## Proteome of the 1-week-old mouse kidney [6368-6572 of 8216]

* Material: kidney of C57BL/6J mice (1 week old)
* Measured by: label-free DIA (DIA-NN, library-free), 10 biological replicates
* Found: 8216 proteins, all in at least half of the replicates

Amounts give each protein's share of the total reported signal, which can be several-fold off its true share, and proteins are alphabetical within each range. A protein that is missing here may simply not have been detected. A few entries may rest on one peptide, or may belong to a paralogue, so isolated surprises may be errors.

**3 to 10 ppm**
gene_name	protein_id	name
Abhd13	Q80UX8	Protein ABHD13
Actr8	Q8R2S9	Actin-related protein 8
Adamtsl4	Q80T21	ADAMTS-like protein 4
Ahsa2	Q8N9S3	Activator of 90 kDa heat shock protein ATPase homolog 2
Ak5	Q920P5	Adenylate kinase isoenzyme 5
Ankrd10	Q99LW0	Ankyrin repeat domain-containing protein 10
Anxa9	Q9JHQ0	Annexin A9
Arhgap23	Q69ZH9	Rho GTPase-activating protein 23
Arhgap32	Q811P8	Rho GTPase-activating protein 32
Arhgef15	Q5FWH6	Rho guanine nucleotide exchange factor 15
Arhgef33	Q8BW86	Rho guanine nucleotide exchange factor 33
Ark2n	Q8BH50	Protein ARK2N
Armcx6	Q8K3A6	Protein ARMCX6
Arsg	Q3TYD4	Arylsulfatase G
Asah2	Q9JHE3	Neutral ceramidase
C1ra	Q8CG16	Complement C1r-A subcomponent
Ccdc127	Q3TC33	Coiled-coil domain-containing protein 127
Ccdc158	Q8CDI6	Coiled-coil domain-containing protein 158
Ccdc167	Q9D162	Coiled-coil domain-containing protein 167
Ccdc91	Q9D8L5	Coiled-coil domain-containing protein 91
Ccn2	P29268	CCN family member 2
Cd1d1	P11609	Antigen-presenting glycoprotein CD1d1
Cdcp1	Q5U462	CUB domain-containing protein 1
Cdh2	P15116	Cadherin-2
Cdk17	Q8K0D0	Cyclin-dependent kinase 17
Cep41	Q99NF3	Centrosomal protein of 41 kDa
Chd8	Q09XV5	Chromodomain-helicase-DNA-binding protein 8
Clk3	O35492	Dual specificity protein kinase CLK3
Col4a5	Q63ZW6	Col4a5 protein
Col5a2	Q3U962	Collagen alpha-2(V) chain
Cpn1	Q9JJN5	Carboxypeptidase N catalytic chain
Crppa	Q5RJG7	D-ribitol-5-phosphate cytidylyltransferase
D17h6s53e	Q9Z1R4	Uncharacterized protein C6orf47 homolog
Daxx	O35613	Death domain-associated protein 6
Dcaf5	Q80T85	DDB1- and CUL4-associated factor 5
Dchs1	E9PVD3	Protocadherin-16
Dcp1a	Q91YD3	mRNA-decapping enzyme 1A
Dennd2b	Q924W7	DENN domain-containing protein 2B
Dgka	O88673	Diacylglycerol kinase alpha
Dip2a	Q8BWT5	Disco-interacting protein 2 homolog A
Dnajc30	P59041	DnaJ homolog subfamily C member 30, mitochondrial
Dop1b	Q3UHQ6	Protein DOP1B
Dph1	Q5NCQ5	2-(3-amino-3-carboxypropyl)histidine synthase subunit 1
Dph5	Q9CWQ0	Diphthine methyl ester synthase
Dusp9	Q7TNL7	Dual specificity protein phosphatase
Dync2li1	Q8K0T2	Cytoplasmic dynein 2 light intermediate chain 1
E2f4	Q8R0K9	Transcription factor E2F4
F12	Q80YC5	Coagulation factor XII
Fam76a	Q922G2	Protein FAM76A
Fbxo21	Q8VDH1	F-box only protein 21
Fdft1	P53798	Squalene synthase
Flrt2	Q8BLU0	Leucine-rich repeat transmembrane protein FLRT2
Frem1	Q684R7	FRAS1-related extracellular matrix protein 1
Ftsj1	Q8CBC7	tRNA (cytidine(32)/guanosine(34)-2'-O)-methyltransferase
Furin	P23188	Furin
Garre1	Q8C5X1	Granule-associated Rac and RHOG effector 1
Gdpgp1	Q3TLS3	GDP-D-glucose phosphorylase 1
Gga3	Q8BMI3	ADP-ribosylation factor-binding protein GGA3
Glrx2	Q923X4	Glutaredoxin-2, mitochondrial
Gon7	P0C8B4	EKC/KEOPS complex subunit GON7
Gpatch8	A2A6A1	G patch domain-containing protein 8
Gpld1	O70362	Phosphatidylinositol-glycan-specific phospholipase D
Gpt2	Q8BGT5	Alanine aminotransferase 2
Gpx6	Q91WR8	Glutathione peroxidase 6
Gramd2b	Q6PEM6	GRAM domain-containing protein 2B
Grk6	O70293	G protein-coupled receptor kinase 6
Hcrtr2	P58308	Orexin receptor type 2
Hells	Q60848	Lymphocyte-specific helicase
Herc1	E9PZP8	HECT and RLD domain-containing E3 ubiquitin protein ligase family member 1
Hif1an	Q8BLR9	Hypoxia-inducible factor 1-alpha inhibitor
Hirip3	Q8BLH7	HIRA-interacting protein 3
Hmbox1	Q8BJA3	Homeobox-containing protein 1
Hpgd	Q8VCC1	15-hydroxyprostaglandin dehydrogenase [NAD(+)]
Icoslg	Q9JHJ8	ICOS ligand
Ifngr1	P15261	Interferon gamma receptor 1
Ifrd2	Q9D8U0	Interferon-related developmental regulator 2
Igtp	Q9DCE9	Immunity-related GTPase family M protein 3
Il10rb	Q61190	Interleukin-10 receptor subunit beta
Il6st	Q00560	Interleukin-6 receptor subunit beta
Jcad	Q5DTX6	Junctional cadherin 5-associated protein
Kat8	Q9D1P2	Histone acetyltransferase KAT8
Kazn	Q69ZS8	Kazrin
Kif16b	B1AVY7	Kinesin-like protein KIF16B
Krr1	Q8BGA5	KRR1 small subunit processome component homolog
Lbp	Q61805	Lipopolysaccharide-binding protein
Lcn2	P11672	Neutrophil gelatinase-associated lipocalin
Lipe	P54310	Hormone-sensitive lipase
Lpcat2	Q8BYI6	Lysophosphatidylcholine acyltransferase 2
Lrch4	Q921G6	Leucine-rich repeat and calponin homology domain-containing protein 4
Lrrc41	Q8K1C9	Leucine-rich repeat-containing protein 41
Ltbp3	Q61810	Latent-transforming growth factor beta-binding protein 3
Map3k7	Q62073	Mitogen-activated protein kinase kinase kinase 7
Mapda	Q80SY6	N6-Methyl-AMP deaminase
Mapk12	O08911	Mitogen-activated protein kinase 12
Mblac2	Q8BL86	Acyl-coenzyme A thioesterase MBLAC2
Mcc	E9PWI3	Mutated in colorectal cancers
Mcoln1	Q99J21	Mucolipin-1
Mea1	Q64327	Male-enhanced antigen 1
Men1	O88559	Menin
Mertk	Q60805	Tyrosine-protein kinase Mer
Mmtag2	Q99LX5	Multiple myeloma tumor-associated protein 2 homolog
Mtss1	Q8R1S4	Protein MTSS 1
Myo19	Q5SV80	Unconventional myosin-XIX
Naa16	Q9DBB4	N-alpha-acetyltransferase 16, NatA auxiliary subunit
Ndst1	Q3UHN9	Bifunctional heparan sulfate N-deacetylase/N-sulfotransferase 1
Nectin1	Q9JKF6	Nectin-1
Nfkbib	Q60778	NF-kappa-B inhibitor beta
Nfxl1	E9Q8I7	Nuclear transcription factor, X-box-binding-like 1
Noc2l	Q9WV70	Nucleolar complex protein 2 homolog
Nol6	Q8R5K4	Nucleolar protein 6
Nsd3	Q6P2L6	Histone-lysine N-methyltransferase NSD3
Oma1	Q9D8H7	Metalloendopeptidase OMA1, mitochondrial
Pabir1	Q9DB52	P2R1A-PPP2R2A-interacting phosphatase regulator 1
Pabpc2	Q62029	Polyadenylate-binding protein
Pan3	Q640Q5	PAN2-PAN3 deadenylation complex subunit Pan3
Pars2	Q8CFI5	Probable proline--tRNA ligase, mitochondrial
Pex7	P97865	Peroxisomal targeting signal 2 receptor
Phf23	Q8BSN5	PHD finger protein 23
Phf3	B2RQG2	PHD finger protein 3
Phka1	P18826	Phosphorylase b kinase regulatory subunit alpha, skeletal muscle isoform
Pip5k1a	P70182	Phosphatidylinositol 4-phosphate 5-kinase type-1 alpha
Pknox1	O70477	Homeobox protein PKNOX1
Plekhg3	Q4VAC9	Pleckstrin homology domain-containing family G member 3
Plscr2	Q9DCW2	Phospholipid scramblase 2
Polr1e	Q8K202	DNA-directed RNA polymerase I subunit RPA49
Polr3b	P59470	DNA-directed RNA polymerase III subunit RPC2
Pop4	Q9CR08	Ribonuclease P protein subunit p29
Pop5	Q9DB28	Ribonuclease P/MRP protein subunit POP5
Pop7	Q9DCH2	Ribonuclease P protein subunit p20
Ppcdc	Q8BZB2	Phosphopantothenoylcysteine decarboxylase
Prkce	P16054	Protein kinase C epsilon type
Prkcz	Q02956	Protein kinase C zeta type
Prkdc	P97313	DNA-dependent protein kinase catalytic subunit
Prorp	Q8JZY4	Mitochondrial ribonuclease P catalytic subunit
Prpf18	Q8BM39	Pre-mRNA-splicing factor 18
Prr14l	E9Q7C4	Proline-rich 14-like
Pstpip1	P97814	Proline-serine-threonine phosphatase-interacting protein 1
Q9CWU4	Q9CWU4	UPF0690 protein C1orf52 homolog
Rab11fip1	Q9D620	Rab11 family-interacting protein 1
Rapgef1	Q3UHC1	Rap guanine nucleotide exchange factor (GEF) 1
Rassf6	Q80UQ2	Ras association domain-containing protein 6
Recql	Q9Z129	ATP-dependent DNA helicase Q1
Rfx1	P48377	MHC class II regulatory factor RFX1
Rgs10	Q9CQE5	Regulator of G-protein signaling 10
Rictor	Q6QI06	Rapamycin-insensitive companion of mTOR
Riok3	Q9DBU3	Serine/threonine-protein kinase RIO3
Rnf31	Q924T7	E3 ubiquitin-protein ligase RNF31
Ror1	Q9Z139	Inactive tyrosine-protein kinase transmembrane receptor ROR1
Rpap1	Q80TE0	RNA polymerase II-associated protein 1
Samd4b	Q80XS6	Protein Smaug homolog 2
Sbf2	E9PXF8	Myotubularin-related protein 13
Scarb1	Q61009	Scavenger receptor class B member 1
Sdhaf4	Q8BTE0	Succinate dehydrogenase assembly factor 4, mitochondrial
Sec11c	Q9D8V7	Signal peptidase complex catalytic subunit SEC11C
Sema5a	Q62217	Semaphorin-5A
Sfr1	Q8BP27	Swi5-dependent recombination DNA repair protein 1 homolog
Sike1	Q9CPR7	Suppressor of IKBKE 1
Sipa1l1	Q8C0T5	Signal-induced proliferation-associated 1-like protein 1
Slc25a19	Q9DAM5	Mitochondrial thiamine pyrophosphate carrier
Slc5a3	Q9JKZ2	Sodium/myo-inositol cotransporter
Slc7a6os	Q7TPE5	Probable RNA polymerase II nuclear localization protein SLC7A6OS
Slco1a1	Q9QXZ6	Solute carrier organic anion transporter family member 1A1
Slit3	Q9WVB4	Slit homolog 3 protein
Snip1	Q8BIZ6	Smad nuclear-interacting protein 1
Spata13	Q5DU57	Spermatogenesis-associated protein 13
Srd5a3	Q9WUP4	Polyprenal reductase
Srr	Q9QZX7	Serine racemase
Ss18	Q62280	Protein SSXT
Stk11	Q9WTK7	Serine/threonine-protein kinase STK11
Stk16	O88697	Serine/threonine-protein kinase 16
Syde1	Q9DBZ9	Rho GTPase-activating protein SYDE1
Taf5	Q8C092	Transcription initiation factor TFIID subunit 5
Tdrd7	Q8K1H1	Tudor domain-containing protein 7
Tesl1	B1AXB9	Testin
Th	P24529	Tyrosine 3-monooxygenase
Timm17a	Q9Z0V8	Mitochondrial import inner membrane translocase subunit Tim17-A
Timmdc1	Q8BUY5	Complex I assembly factor TIMMDC1, mitochondrial
Tjap1	Q9DCD5	Tight junction-associated protein 1
Tk2	Q9R088	Thymidine kinase 2, mitochondrial
Tma16	Q9CR02	Translation machinery-associated protein 16
Tmem115	Q9WUH1	Transmembrane protein 115
Tmem68	Q9D850	DGAT1/2-independent enzyme synthesizing storage lipids
Tmigd1	Q9D7L8	Transmembrane and immunoglobulin domain-containing protein 1
Trav14d-1	A0A075B6A1	T cell receptor alpha variable 14D-1
Tril	Q9DBY4	TLR4 interactor with leucine rich repeats
Tsen2	Q6P7W5	tRNA-splicing endonuclease subunit Sen2
Tspan18	Q80WR1	Tetraspanin-18
Ubap1	Q8BH48	Ubiquitin-associated protein 1
Ush2A	Q2QI47	Usherin
Usp25	P57080	Ubiquitin carboxyl-terminal hydrolase 25
Utp25	Q8BTT6	U3 small nucleolar RNA-associated protein 25 homolog
Utp6	Q8VCY6	U3 small nucleolar RNA-associated protein 6 homolog
Vps39	Q8R5L3	Vam6/Vps39-like protein
Wdr75	Q3U821	WD repeat-containing protein 75
Wdr76	A6PWY4	WD repeat-containing protein 76
Wipf1	Q8K1I7	WAS/WASL-interacting protein family member 1
Xxylt1	Q3U4G3	Xyloside xylosyltransferase 1
Zbtb7a	O88939	Zinc finger and BTB domain-containing protein 7A
Zcchc3	Q8BPK2	Zinc finger CCHC domain-containing protein 3
Zdhhc6	Q9CPV7	Palmitoyltransferase ZDHHC6
Zfp384	E9Q1A5	Zinc finger protein 384
Zmynd11	Q8R5C8	Zinc finger MYND domain-containing protein 11
Znf24	Q91VN1	Zinc finger protein 24
Znf532	Q6NXK2	Zinc finger protein 532
Znf598	Q80YR4	E3 ubiquitin-protein ligase ZNF598